Pyruvate kinase (At2g36580) in Arabidopsis thaliana

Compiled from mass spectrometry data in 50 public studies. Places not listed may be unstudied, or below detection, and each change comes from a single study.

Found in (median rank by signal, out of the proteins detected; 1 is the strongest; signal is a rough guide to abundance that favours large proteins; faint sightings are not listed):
• mature pollen	no. 280 of 3700 (1 study)
• cell suspension culture	no. 660 of 4800 (1 study)
• cultured cells	no. 660 of 3500 (3 studies, 340 to 1400)
• root	no. 990 of 5700 (6 studies, 130 to 3400)
• seedling (Arabidopsis thaliana with Actinacidiphila cocklensis)	no. 730 of 2400 (1 study)
• seedling (Arabidopsis thaliana with Actinacidiphila bryophytorum)	no. 740 of 2400 (1 study)
• seed	no. 1600 of 7800 (1 study)
• seedling	no. 1400 of 4200 (16 studies, middle half 640 to 2000)
• leaf epidermis (Arabidopsis thaliana with Fusarium graminearum)	no. 1300 of 3600 (1 study)
• rosette	no. 1700 of 4000 (2 studies, 400 to 3000)
• leaf epidermis	no. 1700 of 3700 (1 study)
• embryo	no. 1300 of 1900 (1 study)
• whole plant	no. 2000 of 4600 (5 studies, 970 to 5100)
• shoot	no. 2400 of 6000 (3 studies, 1600 to 3300)
• leaf	no. 1800 of 2800 (7 studies, 1300 to 2000)

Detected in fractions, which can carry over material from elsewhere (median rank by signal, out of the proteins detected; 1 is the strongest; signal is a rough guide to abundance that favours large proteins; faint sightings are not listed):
• cell suspension culture, soluble fraction	no. 140 of 6000 (1 study)
• leaf, soluble fraction	no. 54 of 790 (1 study)
• cultured cells, clathrin-coated vesicles	no. 130 of 3400 (1 study)
• inflorescence, nuclei-enriched extract	no. 490 of 3200 (1 study)
• hypocotyl, cytosol	no. 680 of 2900 (1 study)
• root, plasma membrane	no. 1100 of 4800 (1 study)

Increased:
• rosette leaves of hydroponically grown Arabidopsis thaliana Col-0 plants; iron deficiency vs control: 2.5x (n=4)
• rosette leaves of hydroponically grown Arabidopsis thaliana Col-0 plants; simultaneous copper and iron deficiency vs control: 2.3x (n=4)
• seedlings of Arabidopsis thaliana Col-0; 150 mM NaCl for 2 days vs untreated, in Col-0: 3.3x (n=3)
• rof1 rof2 double mutant Arabidopsis thaliana seedlings vs wild-type Arabidopsis thaliana seedlings; rof1 rof2 double mutant vs wild type, both at 22 °C: 1.7x (n=3)
• Arabidopsis thaliana plants; nitrogen starvation vs control with nitrogen, in atg5 knockout: 1.5x (n=4)

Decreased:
• whole seedlings of Arabidopsis thaliana Col-0 grown 3 days in the dark; 48 h white light vs 0 h (etiolated): 1.6x (n=3)
• whole seedlings of Arabidopsis thaliana Col-0 grown 3 days in the dark; 96 h white light vs 0 h (etiolated): 1.6x (n=3)